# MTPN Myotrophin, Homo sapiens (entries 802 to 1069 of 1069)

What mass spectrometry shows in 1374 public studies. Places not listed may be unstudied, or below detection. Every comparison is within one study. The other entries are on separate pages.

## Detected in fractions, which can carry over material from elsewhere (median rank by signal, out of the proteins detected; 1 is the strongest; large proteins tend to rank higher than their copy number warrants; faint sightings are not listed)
platelets, extracellular vesicles [#120 of 570 (2 studies, 64 to 170)]
MCF-7 cells, culture medium [#120 of 580 (1 study)]
platelets, secretome [#220 of 1900 (1 study)]
MHCC97L cells, culture medium [#180 of 1100 (1 study)]
seminal plasma, extracellular vesicles [#260 of 2200 (1 study)]
MDA-MB-231 cells, cytosol [#350 of 4200 (1 study)]
Caco-2 cells, culture medium [#260 of 2000 (1 study)]
blood plasma, extracellular vesicles [#180 of 830 (3 studies, 87 to 460)]
brain, extracellular matrix [#220 of 1200 (1 study)]
HCT116 cells, cytoplasm [#370 of 3200 (1 study)]
apoptotic bodies, extracellular vesicles [#320 of 2200 (1 study)]
16HBE14o- cells, microvesicles [#430 of 3800 (1 study)]
THP-1 macrophages, culture medium [#240 of 1200 (2 studies, 210 to 270)]
LN-308 cells, culture medium [#230 of 1100 (1 study)]
myotubes, culture medium [#360 of 2500 (1 study)]
SH-SY5Y cells, plasma membrane [#500 of 4600 (1 study)]
HCT116 cells, culture medium [#370 of 2500 (1 study)]
HEK293 cells, culture medium [#380 of 2500 (1 study)]
fibroblasts, cytosol [#590 of 6100 (1 study)]
neutrophils, cytosol [#300 of 1500 (1 study)]
HD-MB03 cells, nucleus [#360 of 2200 (1 study)]
brain microvascular endothelial cells, culture medium [#320 of 1700 (1 study)]
mesenchymal stem cells, culture medium [#250 of 950 (1 study)]
BLaER1 cells, chromatin [#560 of 4800 (1 study)]
fibroblasts, culture medium [#300 of 1300 (1 study)]
fibroblasts, cytosol (Homo sapiens with Murine respirovirus) [#640 of 5900 (1 study)]
WI-26 fibroblasts, culture medium [#370 of 2000 (1 study)]
monocyte-derived macrophages, culture medium [#260 of 930 (1 study)]
NGP cells, plasma membrane [#640 of 5500 (1 study)]
Man-13 embryonic stem cells, culture medium [#410 of 2300 (1 study)]
circulating angiogenic cells, culture medium [#290 of 1100 (1 study)]
SW480 cells, culture medium [#620 of 5100 (1 study)]
iPSC-derived astrocytes, extracellular vesicles [#530 of 3600 (1 study)]
retina, lysis buffer extract [#600 of 4400 (1 study)]
blood plasma, depleted of abundant proteins [#540 of 3500 (2 studies, 460 to 620)]
pancreatic cancer cell lines, cell surface [#560 of 3600 (1 study)]
brain, total lysate [#320 of 1100 (1 study)]
MIA PaCa-2 cells, soluble fraction [#430 of 2000 (1 study)]
neuroblastoma tumoroids, culture medium [#340 of 1200 (1 study)]
MCF10A cells, extracellular vesicles [#460 of 2100 (1 study)]
iPSC-derived astrocytes, extracellular vesicles (Homo sapiens with JC polyomavirus) [#610 of 3600 (1 study)]
Kelly cells, plasma membrane [#600 of 3400 (1 study)]
Expi293F cells, extracellular vesicles [#560 of 2900 (1 study)]
LoVo cells, culture medium [#480 of 2100 (1 study)]
MIA PaCa-2 cells, culture medium [#540 of 2600 (2 studies, 450 to 630)]
NBL-S cells, plasma membrane [#740 of 4800 (1 study)]
dental pulp stem cells, culture medium [#520 of 2300 (1 study)]
stomach, ultrafiltrate below 10 kDa [#440 of 1700 (1 study)]
IMR-5 cells, plasma membrane [#730 of 4500 (1 study)]
MEG-01 cells, secretome [#540 of 2300 (1 study)]
frontal cortex, sarkosyl-insoluble fraction [#510 of 2100 (1 study)]
urine, extracellular vesicles [#540 of 2300 (2 studies, 480 to 610)]
AC16 cells, extracellular vesicles [#520 of 2000 (1 study)]
lung cancer cell lines, culture medium [#750 of 4100 (1 study)]
MDA-MB-231 cells, membranes [#760 of 4300 (1 study)]
pancreatic cancer cell lines, culture medium [#640 of 2900 (2 studies, 290 to 990)]
MDA-MB-231 cells, extracellular vesicles [#540 of 2100 (1 study)]
stem cells from human exfoliated deciduous teeth, culture medium [#550 of 2100 (1 study)]
SK-N-AS cells, plasma membrane [#800 of 4400 (1 study)]
NLF cells, plasma membrane [#800 of 4300 (1 study)]
hippocampus, RIPA buffer extract [#790 of 4200 (1 study)]
iPSC-derived motor neurons, synaptosomes [#720 of 3300 (1 study)]
fibroblasts, mitochondria-enriched membranes [#700 of 3100 (1 study)]
16HBE14o- cells, microvesicles (Homo sapiens with Mycobacteroides abscessus) [#870 of 4500 (1 study)]
naive pluripotent stem cells, chromatin [#960 of 5600 (1 study)]
pancreatic stellate cells, culture medium [#600 of 2100 (1 study)]
bone marrow mesenchymal stromal cells, culture medium [#580 of 1900 (1 study)]
fetal cortex cerebroids, cellular CHAPS-soluble fraction [#690 of 2700 (1 study)]
MDA-MB-231 cells, culture medium [#720 of 3000 (1 study)]
SK-N-BE(2)-C cells, plasma membrane [#940 of 4900 (1 study)]
PANC-1 cells, culture medium [#730 of 2800 (1 study)]
engineered vascular tissue, soluble extract [#1200 of 8100 (1 study)]
NB-EBC1 cells, plasma membrane [#1000 of 5000 (1 study)]
neuroblastoma xenograft, plasma membrane [#960 of 4300 (1 study)]
HEK293 cells, soluble fraction [#960 of 4200 (1 study)]
cancer-associated fibroblasts, culture medium [#950 of 4100 (1 study)]
colorectal cancer cell lines, culture medium [#970 of 4100 (1 study)]
retina, RIPA buffer extract [#1000 of 4600 (1 study)]
HNSCC cell lines, culture medium [#850 of 3000 (1 study)]
HCT116 cells, membranes [#990 of 3800 (1 study)]
colorectal cancer organoids, culture medium [#980 of 3700 (1 study)]
brain white matter, myelin [#1100 of 4600 (1 study)]
SU-DHL-5 cells, chromatin [#960 of 3400 (1 study)]
vascular smooth muscle cells, extracellular vesicles [#1000 of 3900 (1 study)]
engineered vascular tissue, ECM-enriched extract (guanidine) [#1500 of 7800 (1 study)]
amniotic fluid, extracellular vesicles [#990 of 3400 (1 study)]
prostate cancer cells, culture medium [#1000 of 3600 (2 studies, 170 to 1900)]
HBEC34-KT cells, culture medium [#1200 of 5000 (1 study)]
angular gyrus, sarkosyl-insoluble fraction [#1100 of 4000 (1 study)]
LS1034 cells, culture medium [#1400 of 5700 (1 study)]
LAPC-4 cells, extracellular vesicles [#1400 of 5600 (1 study)]
Jurkat cells, extracellular vesicles [#1300 of 4600 (1 study)]
K562 cells, NP-40-soluble fraction [#1500 of 5400 (1 study)]
foreskin fibroblasts, cytoplasm [#1600 of 5900 (1 study)]
IMR-90 cells, insoluble fraction [#1900 of 7300 (1 study)]

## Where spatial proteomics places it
cytosol [U2OS cells, NCI-H1568 cells, NCI-H1975 cells, NCI-H2009 cells, NCI-H727 cells, Flp-In 293 cells, SGBS adipocytes, SGBS preadipocytes, iNeurons, HaCaT cells, A549 cells]

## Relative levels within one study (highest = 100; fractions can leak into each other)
haematopoietic and lymphoid cancer cell lines 100, skin cancer cell lines 66, prostate cancer cell lines 60, kidney cancer cell lines 51, down to esophagus cancer cell lines 23
cortical neurons 100, neural progenitor cells 95, induced pluripotent stem cells 35
foreskin fibroblasts 100, embryoid bodies 51, induced pluripotent stem cells 41
RKO cells 100, HT-29 cells 97, induced pluripotent stem cells 52
foreskin fibroblasts 100, embryoid bodies 55, embryonic stem cells 51
KOPN-8 cells cell surface 100, REH cells cell surface 68, BEL-1 cells cell surface 66, TOM-1 cells cell surface 53, down to EBV B lymphoblastoid cells cell surface 18
SKM-1 cells 100, Mono-Mac-6 cells 82, NB4 cells 80, MM1 cells 79, down to HL-60 cells 27
SK-MEL-1 cells 100, SH-4 cells 90, G-361 cells 79, SK-MEL-3 cells 74, down to RPMI-7951 cells 31
COR-L24 cells 100, TT cells 58, SU.86.86 cells 19, KYSE-270 cells 14
PL45 cells 100, Hs 766T cells 71, MIA PaCa-2 cells 66, AsPC-1 cells 42
foreskin fibroblasts 100, embryonic stem cells 50, 2102Ep cells 49
SK-N-AS cells 100, Jurkat cells 68, HEK293T cells 49, CAL-33 cells 38
RPE1 cells 100, HEK293T cells 76, HCT116 cells 63, U2OS cells 51
SNU-387 cells 100, Hep3B cells 56, PH5CH hepatocytes 55, HLE cells 39, down to HepG2 cells 11
K562 cells 100, SK-MEL-147 cells 78, MCF7 cells 69, SK-MEL-2 cells 62, down to LPS141 cells 31
SW1990 cells 100, MIA PaCa-2 cells 74, Panc 10.05 cells 73, HPAC cells 67, down to AsPC-1 cells 38
SNU-387 cells 100, PH5CH-LTm cells 80, PH5CM-LTb1 cells 73, Hep3B cells 57, down to HepG2 cells 11
SH-SY5Y cells 100, NLF cells 74, NBL-S cells 28
KURAMOCHI cells 100, ES-2 cells 48, OVSAHO cells 48, NIH:OVCAR-3 cells 31, down to JHOC-5 cells 26
red blood cells 100, reticulocytes 43, bone marrow reticulocytes 15
fractions of HEK293T cells: whole 100, microsomes 41, REEP5-positive ER membrane vesicles 21
fractions of HEK293T cells: whole 100, microsomes 48, SEC61b-positive ER membrane vesicles 29
fractions of MDA-MB-231 cells: blebbisomes 100, motile vesicles 67, large extracellular vesicles 51, small extracellular vesicles 41

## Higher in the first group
PeS-9 (4 µM, 48 h) vs DMSO vehicle — human 22Rv1 prostate cancer cells — 1.5-fold (n=3)
dBET6-resistant vs parental — human A1847 ovarian cancer cells — 1.8-fold (n=4)
gemcitabine plus JNK-IN-8 vs gemcitabine alone — human A375 melanoma cells — 2.4-fold (n=3)
3D culture vs 2D adherent culture, control shGFP cells — human A673 Ewing sarcoma cells — 1.5-fold (n=3)
24 h after induction vs uninduced, both DMSO vehicle — chromatin fraction of human BLaER1 cells — 1.7-fold (n=3)
activated platelet-rich plasma vs platelet-poor plasma — blood plasma fractions of elderly patients after depletion of abundant proteins — 26-fold (n=32)
SARS-CoV-2 infection (24 h) vs mock — human Calu-3 cells — 2.8-fold (n=3)
day 43 vs day 0 of differentiation — human cerebral organoids derived from stem cells — 1.9-fold (n=4)
day 70 vs day 0 of differentiation — human cerebral organoids derived from stem cells — 2.7-fold (n=4)
day 120 vs day 0 of differentiation — human cerebral organoids derived from stem cells — 2.8-fold (n=4)
subarachnoid hemorrhage vs control — cerebrospinal fluid from human patients — 3-fold (n=4)
inflamed Crohn's disease vs non-IBD control — colon mucosa from surgical resections of humans — 1.7-fold (n=8)
cortical organoids (IDMA medium) vs undifferentiated iPSCs — 10-week cortical organoids differentiated from human induced pluripotent stem cells vs human induced pluripotent stem cells (UCLiOO017-A-1 line) — 4-fold (n=3)
cortical organoids (BrainPhys medium) vs undifferentiated iPSCs — 10-week cortical organoids differentiated from human induced pluripotent stem cells vs human induced pluripotent stem cells (UCLiOO017-A-1 line) — 2.9-fold (n=3)
gefitinib-resistant HCC827/GR vs parental HCC827 — human HCC827 lung adenocarcinoma cells — 2.2-fold (n=3)
POMGNT1 knockout vs wild type — human HEK293T cells — quantified only in POMGNT1 knockout (n=5)
TSPAN2 overexpression vs CD63 overexpression — extracellular vesicles from human HEK-293T cells — 1.6-fold (n=3)
NDUFS2 knockout vs wild type — human HEK293T cells — 1.6-fold (n=3)
15 µM BI8626 (24 h) vs DMSO vehicle — human HEK293T cells — 1.7-fold (n=4)
HNF4A DNA-binding domain deletion vs wild type, at day 16 — immature hepatocytes (day 16 of differentiation) derived from human embryonic stem cells — 1.9-fold (n=4)
sodium butyrate (0.5 mM, 5 days) vs undifferentiated — human HL-60 clone 15 cells — 1.7-fold (n=4)
sodium butyrate plus IL-5 (5 days) vs undifferentiated — human HL-60 clone 15 cells — 1.8-fold (n=4)
elesclomol with CuCl2 vs vehicle (DMSO) — human HT-1080 fibrosarcoma cells — 1.4-fold (n=3)
PSTK knockout vs wild type, both treated with BSO — human HT-1080 cells — 1.6-fold (n=5)
ionizing radiation-induced senescence vs proliferating cells — human hTERT RPE-1 retinal pigment epithelial cells — 1.6-fold (n=4)
Inflachromene (5 days) vs untreated — proliferative early-passage human IMR90 lung fibroblasts — 1.7-fold (n=3)
differentiation time point 10 vs time point 1 — human iPSC-derived NGN2-induced glutamatergic neurons — 2.2-fold (n=2)
day 1 vs day 0 of neuronal differentiation — H9 human embryonic stem cells differentiating into induced neurons by NGN2 induction — 1.5-fold (n=2)
day 2 vs day 0 of neuronal differentiation — H9 human embryonic stem cells differentiating into induced neurons by NGN2 induction — 2-fold (n=2)
day 4 vs day 0 of neuronal differentiation — H9 human embryonic stem cells differentiating into induced neurons by NGN2 induction — 2.5-fold (n=2)
day 6 vs day 0 of neuronal differentiation — H9 human embryonic stem cells differentiating into induced neurons by NGN2 induction — 3.3-fold (n=2); this study has 3 more such comparisons
9 days of differentiation vs undifferentiated iPSCs — human iPSC-derived NGN2-induced glial-free excitatory neurons (igNeurons) differentiated from iPSCs — 3.4-fold (n=3)
day 40 neurons vs undifferentiated iPSCs — human iPSC-derived NGN2-induced glial-free excitatory neurons (igNeurons) differentiated from iPSCs — 3.1-fold (n=3)
day 7 of neuronal induction vs undifferentiated iPSCs — human iPSC-derived cells carrying doxycycline-inducible NGN2, cultured feeder-free — 2.1-fold (n=3)
day 14 of neuronal induction vs undifferentiated iPSCs — human iPSC-derived cells carrying doxycycline-inducible NGN2, cultured feeder-free — 1.7-fold (n=3)
day 17 of differentiation vs day 0 — human induced pluripotent stem cells differentiated into keratinocytes in culture — 1.8-fold (n=5)
day 3 of neuronal differentiation vs undifferentiated iPSCs — human KOLF2.1J iPSCs differentiated into neurons in culture — 2.1-fold (n=5)
day 7 of neuronal differentiation vs undifferentiated iPSCs — human KOLF2.1J iPSCs differentiated into neurons in culture — 1.7-fold (n=5)
day 10 of neuronal differentiation vs undifferentiated iPSCs — human KOLF2.1J iPSCs differentiated into neurons in culture — 2.4-fold (n=5)
day 14 of neuronal differentiation vs undifferentiated iPSCs — human KOLF2.1J iPSCs differentiated into neurons in culture — 2.2-fold (n=5); this study has 2 more such comparisons
H1N1 (MOI 5, 48 h) vs mock infection — human iPSC-derived (KOLF2.1J) neurons differentiated for 21 days — 1.6-fold (n=3)
apical-out suspension culture vs Matrigel culture, both in differentiation medium for 6 days — human jejunal enteroids derived from adult stem cells — 1.6-fold (n=4)
chronic BRAF-inhibitor resistant vs parental, both DMSO-treated — human K029A melanoma cells — 1.3-fold (n=3)
pitavastatin plus GGPP vs pitavastatin alone, in BRAF-inhibitor resistant cells — human K029A melanoma cells — 1.3-fold (n=3)
ATP6V1E1 knockdown vs non-targeting control — lysosomes isolated by Lyso-IP from human K562 CRISPRi cells (total lysosomal extract) — 1.9-fold (n=3)
chromophobe renal cell carcinoma tumour vs adjacent healthy kidney tissue — adjacent non-tumour kidney tissue from patients with chromophobe renal cell carcinoma — 1.9-fold (n=10)
severe alcohol-related hepatitis vs healthy liver — RIPA-soluble protein fraction of human liver tissue — 1.7-fold (n=11)
LNCaP prostate cancer cells vs benign RWPE-1 cells, both in MEM — human LNCaP prostate cancer cells vs human RWPE-1 benign prostate epithelial cells — 2-fold (n=3)
day 15 of differentiation vs day 0, wild type — human LUHMES cells differentiated towards neurons in culture — 1.5-fold (n=3)
cisplatin-resistant vs cisplatin-sensitive — human MDA-MB-231 triple-negative breast cancer cells — 1.5-fold (n=3)
NEDD4 siRNA knockdown vs control siRNA — human MDA-MB-231 breast cancer cells — 1.4-fold (n=3)
palbociclib (7 days) vs DMSO, in serum-containing medium — human MDA-MB-231 breast cancer cells — 1.4-fold (n=2)
palbociclib (7 days) vs DMSO, serum-free medium for the last 24 h — human MDA-MB-231 breast cancer cells — 1.5-fold (n=3)
palbociclib (7 days) vs DMSO — serum-free culture medium of human MDA-MB-231 breast cancer cells — 1.6-fold (n=3)
MDA-MB-231 triple-negative breast cancer cells vs non-tumorigenic MCF-10A cells — human MDA-MB-231 breast cancer cells vs human MCF-10A breast epithelial cells — 1.5-fold (n=9)
IGF1 supplementation vs none, day 5 of differentiation — primary human myotubes differentiated in culture from skeletal muscle myoblasts in serum-free medium — 1.8-fold (n=4)
neural progenitor cells vs pluripotent stem cells — neural progenitor cells differentiated from human induced pluripotent stem cells vs human induced pluripotent stem cells — 2.7-fold (n=6)
3D neurosphere culture vs 2D monolayer culture — iPSC-derived neural stem cells from human donors — 1.5-fold (n=5)
day 21 neural stem cells vs day 0 iPSCs — 3D neural stem cell spheroids derived from human SBAD2 iPSCs by neural induction vs human SBAD2 induced pluripotent stem cells — 1.8-fold (n=5)
pancreatoblastoma vs normal — formalin-fixed paraffin-embedded pancreas tissue from people — 2.2-fold (n=9)
pancreatic ductal adenocarcinoma vs normal — formalin-fixed paraffin-embedded pancreas tissue from people — 1.8-fold (n=9)
PC3 prostate cancer cells vs benign RWPE-1 cells, both in MEM — human PC3 prostate cancer cells vs human RWPE-1 benign prostate epithelial cells — 1.8-fold (n=3)
olaparib plus abiraterone (24 h) vs untreated — patient-derived organoids from metastatic prostate cancer (line B110L) — 1.5-fold (n=2)
STAU1 knockdown vs control — human RD embryonal rhabdomyosarcoma cells — 1.6-fold (n=3)
erythrocytes vs circulating reticulocytes — human erythrocytes isolated from peripheral blood vs human circulating reticulocytes isolated from peripheral blood — 2.4-fold (n=4)
day 8 vs day 0 of neuronal induction, 2D culture — human ReNcell neural stem cells differentiated into neurons — 1.4-fold (n=2)
12 h after enzymatic dissociation vs undissociated monolayer — human induced pluripotent stem cell-derived retinal pigment epithelium monolayers — 1.4-fold (n=3)
10 µM TBBPS vs DMSO (8 days) — in vitro differentiated human SGBS adipocytes — 1.8-fold (n=4)
500 nM decitabine vs untreated — human SKOV3-IP1 ovarian cancer cells — 1.6-fold (n=3)
8 days vs 0 min of differentiation — human pluripotent stem cells differentiating into cerebral organoids — 1.5-fold (n=4)
EZH2 inhibitor vs DMSO — human SU-DHL-6 diffuse large B cell lymphoma cells — 1.5-fold (n=4)
Pladienolide B (1.5 nM, 48 h) vs untreated — human SW620 colorectal adenocarcinoma cells — 1.3-fold (n=3)
early-onset Alzheimer's disease vs age-matched cognitively unimpaired younger controls — post-mortem middle temporal lobe grey matter from human donors — 1.8-fold (n=11)
reconditioning with whole blood vs decellularized — tissue-engineered human veins — 1.4-fold (n=15)

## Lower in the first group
12 h vs 0 h in culture, untreated — human A375 melanoma cells — 1.8-fold (n=3)
HIV-1 and SARS-CoV-2 co-infection vs mock — primary human brain astrocytes cultured from healthy cortical tissue — 1.7-fold (n=3)
PCM554 vs control — human colon cancer epithelial cells in culture — 1.7-fold (n=3)
60 days of differentiation vs undifferentiated stem cells — human neocortex-derived neuroepithelial stem cell cultures — 1.8-fold (n=3)
rosiglitazone vs solvent control — adipocytes differentiated in culture from stromal vascular fraction cells of human subcutaneous adipose tissue — 3-fold (n=7)
active eosinophilic esophagitis vs controls without active disease — esophageal biopsies from people — 2.1-fold (n=15)
Barrett's esophagus vs normal esophagus — esophageal biopsies from humans — 2.6-fold (n=5)
V8 protease (24 h) vs vehicle control — culture medium of human HaCaT keratinocytes — 1.6-fold (n=5)
MG132 vs DMSO in cysteine-free medium — human HEK293T cells — 1.7-fold (n=4)
serum-free substitute vs fetal bovine serum at seeding, 3 weeks culture — 3D spheroids of primary human hepatocytes — 1.7-fold (n=4)
MG132 (from 2 h after infection) vs no MG132, in vaccinia virus infection at 12 h — human HFFF-TERT fibroblasts — 1.3-fold (n=3)
miR-940 overexpression vs control pre-miR transfection — human HT-1080 fibrosarcoma cells — 2.6-fold (n=4)
Ngn2-induced neurons (18 days) vs hiPSCs — human hiPSC-derived Ngn2-induced neurons vs human hiPSCs — 1.5-fold (n=2)
FAM134A/C double knockout vs wild type — day-12 induced neurons derived from human H9 embryonic stem cells — 1.3-fold (n=3)
FAM134A/B/C triple knockout vs wild type — day-12 induced neurons derived from human H9 embryonic stem cells — 1.4-fold (n=3)
FAM134A/B/C and TEX264 quadruple knockout vs wild type — day-12 induced neurons derived from human H9 embryonic stem cells — 1.5-fold (n=3)
FAM134A/B/C, TEX264 and CCPG1 quintuple knockout vs wild type — day-12 induced neurons derived from human H9 embryonic stem cells — 1.6-fold (n=3)
ATG12 knockout vs wild type — day-12 induced neurons derived from human H9 embryonic stem cells — 2.3-fold (n=3)
iPSC 201B7 vs parental dermal fibroblasts — human induced pluripotent stem cells 201B7 vs human dermal fibroblasts HDF1388 in culture — 1.9-fold (n=3)
day 7 of differentiation vs day 0 iPSCs — human Ff-I01 iPSCs differentiated into hepatocyte-like cells in 2D culture — 2.2-fold (n=3)
day 9 of differentiation vs day 0 iPSCs — human Ff-I01 iPSCs differentiated into hepatocyte-like cells in 2D culture — 2.2-fold (n=3)
day 11 of differentiation vs day 0 iPSCs — human Ff-I01 iPSCs differentiated into hepatocyte-like cells in 2D culture — 2.5-fold (n=3)
day 13 of differentiation vs day 0 iPSCs — human Ff-I01 iPSCs differentiated into hepatocyte-like cells in 2D culture — 2.6-fold (n=3); this study has 2 more such comparisons
co-culture with MDA-MB-231 cells (24 h, Transwell) vs culture alone — human MCF7 breast cancer cells — 1.4-fold (n=3)
co-culture with neural progenitor cells vs spheroids alone — human MCF-7 breast cancer cells FACS-sorted from 3D spheroids — 1.9-fold (n=4)
fixed for 24 h (1) vs fresh — single human MDA cells — 1.6-fold (n=19)
HPV8-E7 wild type vs empty vector — culture supernatant of human N/TERT keratinocytes grown on fibronectin — 1.7-fold (n=6)
5 uM brequinar (24 h) vs DMSO — human PaTu-8902 pancreatic cancer cells — 1.7-fold (n=3)
500 nM brequinar (7 days) vs DMSO — human PaTu-8902 pancreatic cancer cells — 1.8-fold (n=3)
48 h after enzymatic dissociation vs undissociated monolayer — human induced pluripotent stem cell-derived retinal pigment epithelium monolayers — 1.5-fold (n=3)
retinoic acid in 10% FBS for 6 days vs undifferentiated — human SH-SY5Y neuroblastoma cells — 1.7-fold (n=3)
MZ1-resistant vs parental — human SUM159 breast cancer cells — 1.9-fold (n=4)
oxaliplatin vs untreated, both with scramble siRNA — human SW620 colorectal cancer cells — 2-fold (n=3)
TNF plus Smac mimetic plus IDN-6556 (7 h) vs untreated — culture supernatant of human U937 cells — 1.7-fold (n=4)
TBXT-inhibiting DARPin D4 vs control DARPin E3_5, both with non-targeting sgRNA — human UM-Chor1 chordoma cells expressing Cas9 — 1.6-fold (n=3)

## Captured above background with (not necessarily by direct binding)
IL-12alpha co-IP vs empty vector, both UV-irradiated — co-immunoprecipitates from transfected human cells — 3.4-fold (n=3)
IL-23alpha co-IP vs empty vector, both UV-irradiated — co-immunoprecipitates from transfected human cells — 2.9-fold (n=3)
APEX2-HspB2 with equimolar HspB3 vs APEX2-NLS control — streptavidin pull-downs of biotinylated proteins from human HEK293T cells — 2.5-fold (n=2)
ERα pull-down vs IgG, both DMSO-treated — RIME pull-downs from human MCF-7 cells — quantified only in ER DMSO (n=4)
Env BioID vs negative control — BioID proximity-labelled proteins from human T-REx HEK293 cells — 4.9-fold (n=4)
NS2A BioID vs negative control — BioID proximity-labelled proteins from human T-REx HEK293 cells — 7.9-fold (n=3)

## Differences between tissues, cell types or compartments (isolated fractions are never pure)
embryonal carcinoma cells vs foreskin fibroblasts — Homo sapiens — 1.9-fold lower (n=3)
primary adipocytes vs stromal vascular fraction — Homo sapiens — 1.6-fold higher (n=7)
density fraction 4 (endo-lysosomal-enriched EVs) vs fraction 1 (plasma membrane-enriched EVs) — extracellular vesicles isolated by density gradient from postmortem brain tissue of individuals with Alzheimer's disease — 2.2-fold lower (n=8)
density fraction 8 vs fraction 1 — extracellular vesicles isolated by density gradient from postmortem brain tissue of individuals with Alzheimer's disease — 4.2-fold lower (n=5)
nucleus vs cytosol, resting cells — Homo sapiens CD4+ T cells — 8.1-fold lower (n=3)
membrane/organelle fraction vs cytosol, resting cells — Homo sapiens CD4+ T cells — 4.4-fold lower (n=3)
CD8+ T cells vs B cells — Homo sapiens — 3.7-fold lower (n=4)
isolated cerebral vessels vs bulk cortical tissue — cortical brain tissue of healthy adult humans — 9.1-fold lower (n=4)
nucleus vs cytoplasm in mock-infected cells — Homo sapiens cultured cells — 7.2-fold lower (n=4)
cultured fibroblasts vs cultured keratinocytes — Homo sapiens — 2.7-fold higher (n=5)
embryonic stem cells vs foreskin fibroblasts — Homo sapiens — 1.8-fold lower (n=3)
fibroblastic foci vs IPF alveoli — laser-capture microdissected formalin-fixed lung tissue from humans — 1.8-fold higher (n=12)
fibroblasts vs iPSCs — Homo sapiens — 2.5-fold higher (n=3)
foreskin fibroblasts vs H9 embryonic stem cells — Homo sapiens — 1.7-fold higher (n=3)
foreskin fibroblasts vs HS980 embryonic stem cells — Homo sapiens — 1.9-fold higher (n=3)
HCT116 vs HCT15 cells, both with BSA vehicle — Homo sapiens — 1.7-fold higher (n=6)
nuclear fraction vs cytoplasmic fraction — Homo sapiens HEK293F cells — quantified only in cytoplasm input (n=4)
microsomes vs cell lysate — human HEK293T cells expressing cleavable epitope-tagged REEP5 — 2.2-fold lower (n=3)
microsomes vs cell lysate — human HEK293T cells expressing cleavable epitope-tagged SEC61b — 2.2-fold lower (n=3)
HepG2 cells vs PH5CH hepatocytes — Homo sapiens — 5-fold lower (n=3)
HT-29 cells vs iPSCs — Homo sapiens — 1.9-fold higher (n=3)
KURAMOCHI vs OVSAHO cells — Homo sapiens — 1.9-fold higher (n=6)
KURAMOCHI vs NIHOVCAR3 cells — Homo sapiens — 3-fold higher (n=6)
KURAMOCHI vs CAOV3 cells — Homo sapiens — 3.2-fold higher (n=6)
low-density vs normal-density neutrophils, both from G-CSF-treated donors — Homo sapiens — 2.2-fold lower (n=6)
low-density vs normal-density neutrophils, both after surgery — Homo sapiens — 2.5-fold lower (n=4)
MoVes vs small EVs — extracellular vesicles from human MDA-MB-231 breast cancer cells — 1.7-fold higher (n=3)
monocytes vs CD8+ T cells — Homo sapiens — 2.5-fold higher (n=4)
stroma vs tumor epithelium — Homo sapiens — 1.8-fold higher (n=15)
red blood cells vs dermal interstitial fluid — Homo sapiens — 2.6-fold higher (n=5)
RKO cells vs iPSCs — Homo sapiens — 1.9-fold higher (n=3)
type II vs type I fibers, before training — Homo sapiens skeletal muscle — 1.6-fold higher (n=12)

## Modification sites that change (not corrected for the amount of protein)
T31 phosphorylation (P58546): differentiated adipocytes (solvent) vs preadipocytes — differentiated human SGBS adipocytes at day 12 vs human SGBS preadipocytes — 1.7-fold lower (n=4)
Y21 phosphorylation (P58546): regorafenib, selumetinib, vemurafenib and GDC-0994 combination vs vehicle — human SW620 colorectal carcinoma cells — 1.7-fold higher (n=2)